Hydroxybenzaldehyde

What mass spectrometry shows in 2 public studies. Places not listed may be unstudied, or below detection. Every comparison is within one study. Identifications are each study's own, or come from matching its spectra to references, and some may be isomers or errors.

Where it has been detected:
blood (Homo sapiens)  1 study
blood plasma (Homo sapiens)  1 study

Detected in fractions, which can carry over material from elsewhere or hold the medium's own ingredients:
egg, polar extract (Apis mellifera)  1 study